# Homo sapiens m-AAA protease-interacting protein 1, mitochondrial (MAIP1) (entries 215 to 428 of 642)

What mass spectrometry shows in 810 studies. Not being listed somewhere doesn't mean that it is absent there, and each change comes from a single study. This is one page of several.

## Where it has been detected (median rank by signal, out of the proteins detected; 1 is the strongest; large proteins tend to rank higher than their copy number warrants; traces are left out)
glioma stem cells — no. 2800 of 7000 (3 studies, 2300 to 3400)
fibroblasts (Homo sapiens with Human betaherpesvirus 5) — no. 2700 of 6900 (1 study)
MM6 cells — no. 2600 of 5900 (1 study)
SK-MEL-2 cells — no. 2700 of 6600 (1 study)
KG-1 cells — no. 2600 of 6000 (1 study)
craniopharyngioma — no. 2000 of 3600 (1 study)
HT-1080 cells — no. 2400 of 5000 (5 studies, 1700 to 2400)
PLB-985 cells — no. 2600 of 5900 (1 study)
blastocyst — no. 2500 of 5800 (1 study)
SaOS-2 cells — no. 2500 of 5400 (2 studies, 1800 to 3100)
A549-ACE2 cells (Homo sapiens with Severe acute respiratory syndrome-related coronavirus) — no. 2500 of 5700 (1 study)
kidney tubulointerstitium — no. 2800 of 6800 (1 study)
HaCaT cells (Homo sapiens with Human alphaherpesvirus 1) — no. 2500 of 5800 (1 study)
HEK293 Flp-In cells — no. 3100 of 8400 (1 study)
pericytes (Homo sapiens with Human immunodeficiency virus 1 with Severe acute respiratory syndrome coronavirus 2) — no. 2700 of 6500 (1 study)
lung adenocarcinoma cells — no. 2800 of 7100 (2 studies, 2200 to 3500)
U-87 MG cells — no. 2900 of 7400 (3 studies, 1200 to 3900)
pericytes (Homo sapiens with Severe acute respiratory syndrome coronavirus 2) — no. 2700 of 6500 (1 study)
HCT116 cells — no. 2600 of 5800 (27 studies, middle half 2200 to 2800)
451Lu cells — no. 2100 of 4000 (1 study)
bone marrow plasma cells — no. 2600 of 5900 (1 study)
pancreatic tumor epithelium — no. 1900 of 3200 (1 study)
CHLA-266 cells — no. 1800 of 2700 (1 study)
HEK293 cells — no. 2900 of 7100 (32 studies, middle half 2100 to 3400)
143B cells — no. 2300 of 4500 (1 study)
diffuse intrinsic pontine glioma cells — no. 2100 of 3800 (1 study)
NCI-H292 cells — no. 2700 of 6000 (1 study)
urothelial tumor cells — no. 2100 of 3700 (1 study)
RCC4 cells — no. 2700 of 6300 (1 study)
Panc 10.05 cells — no. 2600 of 5500 (1 study)
neural progenitor cells — no. 3000 of 7500 (2 studies, 1800 to 4200)
SEM cells — no. 3100 of 8100 (1 study)
esophagus — no. 2700 of 6000 (1 study)
CuFi-5 cells — no. 2100 of 3700 (1 study)
LNCaP AI cells — no. 2900 of 6700 (1 study)
H1299 cells — no. 3000 of 7500 (2 studies, 1300 to 4800)
A549-ACE2 cells (Homo sapiens with Severe acute respiratory syndrome coronavirus 2) — no. 2600 of 5700 (3 studies, 1800 to 3000)
OPM-2 cells — no. 3100 of 8100 (1 study)
MDA-MB-468 cells — no. 2700 of 6200 (4 studies, 2300 to 3100)
BT-20 cells — no. 2700 of 6000 (2 studies, 2400 to 3100)
Mono-Mac-6 cells — no. 2700 of 6000 (1 study)
white matter — no. 2900 of 6900 (1 study)
HEK293A cells — no. 2300 of 4400 (1 study)
A549 cells — no. 2900 of 6900 (19 studies, middle half 2300 to 3200)
EGI-1 cells — no. 2700 of 5800 (1 study)
Caco-2 cells (Homo sapiens with Severe acute respiratory syndrome coronavirus 2) — no. 2600 of 5200 (3 studies, 1100 to 2800)
embryoid bodies — no. 3000 of 7200 (1 study)
RC-K8 cells — no. 3100 of 7800 (1 study)
A549-hACE2 cells — no. 2900 of 6700 (1 study)
skin tumor — no. 2900 of 6500 (1 study)
A549-hACE2 cells (Homo sapiens with Severe acute respiratory syndrome coronavirus 2) — no. 2900 of 6700 (1 study)
SD-1 cells — no. 2700 of 5700 (1 study)
VCaP cells — no. 2800 of 6300 (2 studies, 2200 to 3500)
NCI-H929 cells — no. 3300 of 8500 (1 study)
A549-ACE2 cells — no. 2700 of 5700 (3 studies, 1700 to 2900)
K562 cells — no. 3000 of 6900 (15 studies, middle half 2600 to 3300)
OCI-AML2 cells — no. 2800 of 6100 (1 study)
iPSC-derived neural cells — no. 3300 of 8300 (1 study)
monocyte-derived macrophages — no. 2700 of 5800 (4 studies, 2000 to 3900)
THP-1 cells — no. 2800 of 6100 (9 studies, middle half 2600 to 2900)
cerebellum — no. 2200 of 3700 (2 studies, 1900 to 2500)
granulosa cells — no. 2100 of 3400 (3 studies, 1500 to 3500)
liver metastasis — no. 3000 of 7000 (1 study)
HUVEC — no. 3100 of 7500 (4 studies, 2500 to 3800)
OECM-1 cells — no. 3000 of 6700 (1 study)
ML-2 cells — no. 2800 of 5800 (1 study)
iPSC-derived cardiomyocyte differentiation culture — no. 2400 of 4400 (1 study)
T47D cells — no. 2500 of 4700 (6 studies, 1600 to 2700)
22Rv1 cells — no. 2800 of 6000 (5 studies, 2100 to 4000)
T-ALL cells — no. 3200 of 7500 (1 study)
DU145 cells — no. 2800 of 6000 (1 study)
RKO cells — no. 3100 of 7000 (5 studies, 1800 to 3500)
high-grade glioma — no. 2500 of 4600 (1 study)
myocardium — no. 2000 of 2800 (1 study)
cultured cancer cells — no. 3400 of 8300 (1 study)
skeletal muscle — no. 2500 of 4400 (4 studies, 1500 to 3500)
frontal cortex — no. 2400 of 4100 (1 study)
MDA-MB-231 cells — no. 2800 of 5700 (17 studies, middle half 2500 to 3200)
fibroblasts — no. 3000 of 6800 (3 studies, 2000 to 3500)
SKM-1 cells — no. 2900 of 6000 (1 study)
urothelial tumoroids — no. 2300 of 3800 (1 study)
fibroblasts (Homo sapiens with human cytomegalovirus) — no. 3000 of 6600 (1 study)
mesenchymal stem cells — no. 3100 of 7200 (2 studies, 2400 to 3900)
BeWo b30 cells — no. 2400 of 4000 (1 study)
iPSC-derived myoblasts — no. 2800 of 5700 (1 study)
Ishikawa cells — no. 3100 of 6800 (1 study)
pancreatic islets — no. 2800 of 5800 (2 studies, 2100 to 3600)
A375R cells — no. 2800 of 5600 (1 study)
foreskin fibroblasts — no. 3200 of 7200 (1 study)
trophectoderm-like cells — no. 3500 of 8600 (1 study)
SCC-25 cells — no. 2100 of 3300 (1 study)
iPSC-derived microglia — no. 3100 of 6700 (2 studies)
imBMEP-A cells — no. 2200 of 3500 (1 study)
CD8+ CAR-T cells — no. 3000 of 6400 (1 study)
left atrium — no. 2700 of 5300 (1 study)
hepatocyte-like cells — no. 2200 of 3300 (1 study)
cervical squamous cell carcinoma cells — no. 3000 of 6300 (1 study)
cerebral organoids — no. 3100 of 6800 (5 studies, 1700 to 4200)
JeKo-1 cells — no. 2800 of 5500 (1 study)
temporal cortex — no. 2600 of 4800 (2 studies, 2300 to 2900)
cerebral cortex — no. 2800 of 5500 (4 studies, 2300 to 3900)
macrophages — no. 2400 of 3900 (1 study)
A549 cells (Homo sapiens with Simian adenovirus Y25 with Severe acute respiratory syndrome coronavirus 2) — no. 3000 of 6400 (1 study)
UT-7 cells — no. 2900 of 5900 (1 study)
mature monocyte-derived dendritic cells (Homo sapiens with human herpesvirus 1) — no. 2300 of 3800 (1 study)
MFM223 and MDA-MB-231 cells — no. 3200 of 6900 (1 study)
AML blasts — no. 2900 of 5800 (2 studies, 2400 to 3400)
colon — no. 2900 of 5600 (2 studies, 2800 to 2900)
THP-1 macrophages — no. 2800 of 5500 (7 studies, 1800 to 3400)
aortic endothelial cells — no. 3000 of 6100 (2 studies, 2100 to 3900)
HPAF-II cells — no. 2700 of 4900 (1 study)
brainstem — no. 2400 of 4000 (1 study)
SU.86.86 cells — no. 3400 of 7900 (1 study)
EOL-1 cells — no. 2900 of 5900 (1 study)
skin fibroblasts — no. 2900 of 5700 (3 studies, 2700 to 5700)
HGEK-16 gingival keratinocytes — no. 2200 of 3100 (1 study)
dentate gyrus — no. 2700 of 4900 (1 study)
Caco-2 cells — no. 2700 of 4900 (4 studies, 1100 to 3100)
HGEK-16 gingival keratinocytes (Homo sapiens with Aggregatibacter aphrophilus) — no. 2200 of 3300 (1 study)
retinal pigment epithelium — no. 3300 of 7100 (1 study)
neutrophils — no. 2800 of 5000 (1 study)
H460 cells — no. 2700 of 4800 (2 studies, 2000 to 3400)
kidney tubular epithelial cells — no. 3800 of 9200 (1 study)
iPSC-derived midbrain dopaminergic neurons — no. 3200 of 6800 (2 studies, 3100 to 3400)
A375 cells — no. 3100 of 6400 (8 studies, middle half 2400 to 3300)
MM.1S cells — no. 3000 of 5900 (7 studies, 2300 to 4000)
mature monocyte-derived dendritic cells — no. 2400 of 3800 (1 study)
OKF6/TERT1 cells — no. 2500 of 4100 (1 study)
HGEK-16 gingival keratinocytes (Homo sapiens with Aggregatibacter aphrophilus with Aggregatibacter actinomycetemcomitans) — no. 2300 of 3300 (1 study)
Merkel cell carcinoma xenograft tumor (Homo sapiens with Mus musculus) — no. 4100 of 11000 (1 study)
T cells — no. 2600 of 4400 (3 studies, 2200 to 3300)
SUM159PT cells — no. 3000 of 5600 (4 studies, 2200 to 3500)
SNU-387 cells — no. 3200 of 6300 (2 studies, 3000 to 3300)
SIG-M5 cells — no. 3000 of 5800 (1 study)
HLE-B3 cells — no. 2700 of 4600 (1 study)
ChiPS4 cells — no. 2500 of 3900 (1 study)
A549 cells (Homo sapiens with Severe acute respiratory syndrome coronavirus 2) — no. 3000 of 5500 (2 studies, 2500 to 3400)
exocrine pancreas — no. 3000 of 5800 (2 studies, 2300 to 3800)
OCI-AML3 cells — no. 2900 of 5100 (2 studies, 2500 to 3200)
brain endothelial cells — no. 3700 of 8500 (1 study)
ERα-CALUX cells — no. 2800 of 4700 (1 study)
LM3 cells — no. 2900 of 5300 (1 study)
SeAx cells — no. 2400 of 3500 (1 study)
SET-2 cells — no. 3100 of 5900 (1 study)
kidney endothelial cells — no. 3700 of 8500 (1 study)
MUTZ-3 cells — no. 2600 of 4200 (1 study)
lung endothelial cells — no. 3700 of 8500 (1 study)
midbrain organoids — no. 3200 of 6300 (1 study)
embryonic stem cells — no. 3400 of 7200 (5 studies, 2000 to 4900)
monocyte-derived mature dendritic cells (Homo sapiens with Human alphaherpesvirus 1) — no. 2500 of 3900 (1 study)
blood outgrowth endothelial cells — no. 3700 of 8300 (1 study)
pancreas — no. 3200 of 6300 (2 studies, 2900 to 3600)
iPSC-derived macrophages — no. 3300 of 6400 (2 studies, 2300 to 4300)
BT-549 cells — no. 3500 of 7200 (2 studies, 2900 to 4000)
NB4 cells — no. 3200 of 6000 (1 study)
iPSC-derived astrocytes (Homo sapiens with JC polyomavirus) — no. 3600 of 7600 (1 study)
DKFZ-BT66 cells — no. 3100 of 5700 (1 study)
BT40 cells — no. 2800 of 4600 (1 study)
OCI-AML5 cells — no. 3200 of 5900 (1 study)
liver endothelial cells — no. 3800 of 8400 (1 study)
A549 cells (Homo sapiens with Human adenovirus C serotype 5) — no. 3100 of 5600 (1 study)
DKFZ-BT40 cells — no. 3100 of 5600 (1 study)
mesangial cells — no. 3400 of 6800 (1 study)
naive pluripotent stem cells — no. 2700 of 4300 (1 study)
right atrial appendage — no. 2600 of 3900 (1 study)
cholangiocytes — no. 3600 of 7500 (1 study)
SH-SY5Y cells — no. 3700 of 8000 (10 studies, middle half 3500 to 4000)
lymphoma cell lines — no. 4000 of 9100 (1 study)
A549 cells (Homo sapiens with Influenza B virus) — no. 3000 of 5300 (1 study)
soleus muscle — no. 2900 of 4700 (2 studies, 2300 to 3400)
TT cells — no. 3800 of 8100 (1 study)
PeTa cells — no. 2500 of 3700 (1 study)
H9 embryonic stem cells — no. 2800 of 4600 (1 study)
cardiac endothelial cells — no. 3900 of 8400 (1 study)
limbal epithelial stem cells — no. 2700 of 4100 (1 study)
dermal fibroblasts — no. 3200 of 5800 (6 studies, 3000 to 5800)
AsPC-1 cells — no. 3100 of 5300 (2 studies, 2600 to 3600)
LX-2 cells — no. 3600 of 7300 (2 studies, 3500 to 3700)
anterior lens capsule — no. 3100 of 5500 (1 study)
HFFF-TERT fibroblasts (Homo sapiens with Human betaherpesvirus 5) — no. 3600 of 7000 (2 studies, 3400 to 3700)
AML cells — no. 3300 of 6000 (3 studies, 2800 to 4500)
hippocampus — no. 2900 of 4800 (1 study)
head and neck squamous cell carcinoma tumor — no. 4100 of 9200 (1 study)
OVCAR-8 cells — no. 3300 of 6000 (1 study)
LS1034 cells — no. 3800 of 7900 (1 study)
keratinocytes — no. 2700 of 4100 (2 studies, 2600 to 2900)
SW1990 cells — no. 3600 of 7000 (1 study)
colon mucosa — no. 2900 of 4600 (2 studies)
JJN-3 cells — no. 3900 of 8400 (1 study)
exocrine pancreas parenchyma — no. 3300 of 5900 (1 study)
iPSC-derived cortical neurons — no. 3200 of 5500 (2 studies, 2500 to 3900)
monocyte-derived mature dendritic cells — no. 2700 of 3900 (1 study)
SKOV3-IP1 cells — no. 3400 of 6300 (1 study)
renal proximal tubular epithelial cells (Homo sapiens with BK polyomavirus) — no. 3700 of 7500 (1 study)
tumor pericytes — no. 3200 of 5600 (1 study)
renal proximal tubular epithelial cells — no. 3800 of 7500 (1 study)
HFFF-TERT fibroblasts — no. 3600 of 6900 (2 studies, 2600 to 4700)
bronchial epithelial cells — no. 3000 of 4600 (2 studies, 2300 to 3600)
peripheral blood mononuclear cells — no. 3400 of 6100 (4 studies, 2900 to 3800)
NCI-H2030 cells — no. 3300 of 5600 (2 studies, 3000 to 3500)
ARPE-19 cells — no. 4000 of 8300 (1 study)
adrenal gland — no. 3600 of 6900 (2 studies, 3200 to 4100)
endothelial colony forming cells — no. 4000 of 8300 (1 study)
PL-21 cells — no. 3300 of 5700 (1 study)
acute myeloid leukemia cells — no. 2900 of 4300 (1 study)
NCI-H1568 cells — no. 3700 of 7200 (1 study)
iPSC-derived neuronal cells — no. 3900 of 7600 (1 study)
right atrium — no. 3200 of 5200 (2 studies, 3100 to 3300)
colorectal adenoma — no. 3500 of 6300 (2 studies, 3400 to 3600)
HCCLM3 cells — no. 3400 of 5800 (1 study)
HFFF-TERT fibroblasts (Homo sapiens with Vaccinia virus) — no. 3700 of 6900 (2 studies, 2700 to 4700)
PANC-1 cells — no. 3800 of 7200 (4 studies, 2000 to 3900)
HUVEC-CS cells — no. 3400 of 5900 (1 study)
KG-1a cells — no. 3400 of 6000 (1 study)